**Homo sapiens NOMO2 (BOS complex subunit NOMO2) (entries 1 to 160 of 320)**

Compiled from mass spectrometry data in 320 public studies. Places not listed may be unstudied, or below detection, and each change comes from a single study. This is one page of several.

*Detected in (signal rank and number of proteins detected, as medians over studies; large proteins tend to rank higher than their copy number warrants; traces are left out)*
D283 Med cells — #110 of 9600 (1 study)
HBLAK cells — #81 of 2400 (1 study)
skeletal muscle myotubes — #120 of 3300 (1 study)
NCI-H929 cells — #200 of 8500 (1 study)
VM-Cub-1 cells — #110 of 2400 (1 study)
Tig120 fibroblasts — #160 of 3500 (1 study)
N/TERT-1 keratinocytes — #230 of 6900 (1 study)
RT-112 cells — #140 of 2600 (1 study)
bladder cancer cell lines — #220 of 4900 (1 study)
fibroblasts (Homo sapiens with Human betaherpesvirus 5) — #270 of 6900 (1 study)
foreskin fibroblasts — #340 of 9000 (1 study)
NCI-H1568 cells — #320 of 7200 (1 study)
retinal pigment epithelium — #330 of 7100 (1 study)
embryoid bodies — #390 of 9500 (1 study)
fibroblasts (Homo sapiens with human cytomegalovirus) — #330 of 6600 (1 study)
endothelial cells — #290 of 4300 (1 study)
NCI-H660 cells — #430 of 9500 (1 study)
SW1710 cells — #230 of 2500 (1 study)
THP-1 macrophages (Homo sapiens with Vaccinia virus) — #390 of 7200 (1 study)
HFFF-TERT fibroblasts (Homo sapiens with Human betaherpesvirus 5) — #390 of 7000 (2 studies, 220 to 550)
urothelial cells (Homo sapiens with BK polyomavirus) — #410 of 7500 (1 study)
urothelial cells — #410 of 7500 (1 study)
internal thoracic artery endothelial cells — #260 of 3000 (1 study)
BJ fibroblasts — #250 of 2500 (1 study)
HFFF-TERT fibroblasts — #460 of 6900 (2 studies, 400 to 520)
RERF-LC-KJ cells — #320 of 3300 (1 study)
acute myeloid leukemia cells — #380 of 4300 (1 study)
JJN-3 cells — #530 of 8400 (1 study)
A673 cells — #460 of 6300 (1 study)
HCCLM3 cells — #460 of 5800 (1 study)
HFFF-TERT fibroblasts (Homo sapiens with Vaccinia virus) — #510 of 6900 (2 studies, 500 to 520)
HFF cells infected with parasites (Toxoplasma gondii with Homo sapiens) — #390 of 4000 (1 study)
iPS cells — #360 of 3400 (5 studies, 220 to 1200)
bile duct — #430 of 4600 (1 study)
HFFF-TERT fibroblasts (Homo sapiens with human cytomegalovirus) — #480 of 5800 (1 study)
DKFZ-BT66 cells — #500 of 5700 (1 study)
Flp-In T-REx 293 cells — #610 of 8300 (1 study)
PC-3 cells — #440 of 3900 (4 studies, 310 to 690)
A549 cells (Homo sapiens with Human adenovirus C serotype 5) — #530 of 5600 (1 study)
LNCaP AI cells — #590 of 6700 (1 study)
oocytes — #320 of 1900 (1 study)
induced pluripotent stem cells — #620 of 7300 (9 studies, middle half 550 to 860)
3D bone model — #420 of 3300 (1 study)
MDA-MB-231-LM2 cells — #550 of 5600 (1 study)
fibroblasts (Homo sapiens with Murine respirovirus) — #640 of 7300 (1 study)
fibroblasts — #640 of 7300 (3 studies, 590 to 640)
LNCaP cells — #550 of 5100 (6 studies, 120 to 4000)
renal proximal tubular epithelial cells — #660 of 7500 (1 study)
WI-38 cells — #380 of 2500 (1 study)
AsPC-1 cells — #630 of 6700 (1 study)
renal proximal tubular epithelial cells (Homo sapiens with BK polyomavirus) — #670 of 7500 (1 study)
gastric cancer cell lines — #680 of 7500 (1 study)
exocrine pancreas parenchyma — #610 of 5900 (1 study)
embryonic stem cells — #760 of 9000 (3 studies, 370 to 850)
DKFZ-BT40 cells — #610 of 5600 (1 study)
LM2 cells — #690 of 7100 (1 study)
BJ-5ta cells — #660 of 6400 (1 study)
OKF6/TERT1 cells — #540 of 4100 (1 study)
kidney cortex — #690 of 6200 (1 study)
SUM159PT cells — #680 of 6000 (2 studies, 260 to 1100)
glioma stem cells — #540 of 3600 (1 study)
HPAC cells — #710 of 6100 (1 study)
pancreas — #720 of 6200 (3 studies, 320 to 4300)
UM-UC-3 cells — #600 of 4100 (2 studies, 260 to 930)
A-498 cells — #800 of 7400 (1 study)
Panc 10.05 cells — #690 of 5500 (1 study)
MEL202 R625G-DEG cells — #840 of 7900 (1 study)
BT12 cells — #460 of 2400 (1 study)
induced hepatocytes — #730 of 5900 (1 study)
NB1 cells — #880 of 8300 (2 studies, 520 to 1200)
HPNE cells — #690 of 4900 (1 study)
RPMI-8226 cells — #780 of 6200 (2 studies, 500 to 1000)
carotid atherosclerotic plaque — #660 of 4400 (1 study)
KMS-34 cells — #700 of 4700 (1 study)
MM.1S cells — #800 of 6100 (4 studies, 300 to 1300)
brain microvascular endothelial cells — #660 of 4100 (3 studies, 530 to 690)
Ewing sarcoma xenograft tumors (Homo sapiens with Mus musculus) — #770 of 5600 (1 study)
pancreatic duct-like organoids — #740 of 5000 (2 studies, 590 to 890)
THP-1 macrophages — #740 of 4900 (5 studies, 330 to 820)
SW1463 cells — #1000 of 8600 (1 study)
SW1990 cells — #910 of 7000 (1 study)
SGBS preadipocytes — #560 of 2600 (1 study)
A549 cells — #950 of 7200 (9 studies, middle half 840 to 1500)
colorectal tumor — #1000 of 8000 (2 studies, 640 to 1400)
tumor pericytes — #850 of 5600 (1 study)
luminal progenitor cells — #880 of 5800 (1 study)
GAMG cells — #930 of 6600 (1 study)
SEM cells — #1000 of 8100 (1 study)
peripheral blood leukemia cells — #850 of 5500 (1 study)
pancreatic stellate cells — #760 of 4200 (1 study)
ARPE-19 cells — #960 of 6600 (2 studies, 390 to 1500)
HPAF-II cells — #840 of 4900 (1 study)
cholangiocytes — #1100 of 7500 (1 study)
AMO-1 cells — #920 of 5300 (1 study)
A2780 cells — #1100 of 7600 (2 studies)
OECM-1 cells — #1000 of 6700 (1 study)
naive pluripotent stem cells — #850 of 4300 (1 study)
iPSC-derived macrophages — #1100 of 7200 (2 studies, 610 to 1600)
white matter — #1100 of 6900 (1 study)
iPSC-derived podocytes — #770 of 3400 (1 study)
Capan-2 cells — #930 of 4900 (1 study)
adipocytes — #810 of 3700 (2 studies, 110 to 1500)
HaCaT cells (Homo sapiens with Human alphaherpesvirus 1) — #1000 of 5800 (1 study)
MIA PaCa-2 cells — #1000 of 5600 (4 studies, 590 to 1100)
HUVEC — #1300 of 8500 (3 studies, 510 to 4300)
HT-29 cells — #1300 of 9400 (2 studies)
colon cancer cells — #1100 of 6100 (1 study)
SW480 cells — #1200 of 7900 (3 studies, 950 to 2000)
BT-474 cells — #1000 of 5600 (3 studies, 200 to 2400)
dentate gyrus — #980 of 4900 (1 study)
HaCaT cells — #1200 of 7700 (2 studies, 990 to 1500)
SeAx cells — #830 of 3500 (1 study)
thoracic aorta — #1200 of 6800 (1 study)
coronary artery endothelial cells — #890 of 3900 (2 studies, 350 to 1400)
Panc-1 cells — #1200 of 7100 (4 studies, 540 to 1400)
CD4+ T cells — #1300 of 7700 (2 studies, 920 to 1600)
Caki-1 cells — #680 of 2200 (1 study)
liver spheroids — #560 of 1500 (1 study)
BE(2)-C cells — #1300 of 7400 (1 study)
A431 cells — #1300 of 7900 (3 studies, 320 to 4300)
tumor-associated macrophages — #1000 of 4700 (2 studies, 420 to 1600)
articular chondrocytes — #1300 of 7200 (1 study)
SH-SY5Y cells — #1400 of 9000 (6 studies, 1000 to 2000)
induced neurons — #1400 of 8000 (2 studies, 1300 to 1500)
T2 cells — #1000 of 4700 (1 study)
low-grade serous ovarian carcinoma cell lines — #1100 of 5500 (1 study)
pluripotent stem cells — #1100 of 5600 (1 study)
SW620 cells — #1100 of 5200 (2 studies, 1000 to 1200)
melanoma — #1300 of 7300 (1 study)
MCF7 cells — #1300 of 6400 (9 studies, middle half 760 to 2500)
Hs 578T cells — #1200 of 5600 (2 studies, 240 to 2200)
placental villi (Homo sapiens with Zika virus) — #910 of 3200 (1 study)
cartilage chondrocytes — #890 of 3100 (1 study)
Huh1 cells — #1300 of 5900 (2 studies, 440 to 2100)
placental villi — #950 of 3200 (1 study)
H441 cells — #1500 of 7600 (1 study)
adrenal gland — #1000 of 3600 (1 study)
MCF10A cells — #1400 of 6300 (3 studies, 430 to 3600)
Mast97 cells — #1600 of 8700 (1 study)
nasal mucosa — #1100 of 4000 (1 study)
T47D cells — #1200 of 4800 (3 studies, 480 to 2900)
BT-549 cells — #1400 of 6100 (2 studies, 420 to 2300)
differentiated neural progenitor cells — #1400 of 5900 (1 study)
pancreatic stroma — #1300 of 5300 (1 study)
tumor — #1400 of 6200 (1 study)
MAST109 cells — #1800 of 8700 (1 study)
iPSC-derived cortical neurons — #1400 of 5500 (2 studies, 750 to 2000)
K029A cells — #1500 of 6300 (1 study)
KCNR cells — #1800 of 8700 (1 study)
CHLA-266 cells — #1000 of 2700 (1 study)
HepG2 cells — #1500 of 6200 (13 studies, middle half 1100 to 1900)
ovarian carcinoma — #1300 of 4400 (1 study)
Jurkat cells — #1600 of 6200 (9 studies, middle half 1300 to 1900)
EBC-1 cells — #1800 of 7100 (1 study)
lymphoblastoid cells — #1100 of 2700 (1 study)
liver — #1500 of 4700 (8 studies, middle half 1200 to 1600)
OV231 cells — #1800 of 7200 (1 study)
ReN-derived astrocytes — #1100 of 2300 (1 study)
breast — #1800 of 6600 (2 studies, 1700 to 2000)
ovarian tumor — #2200 of 8900 (1 study)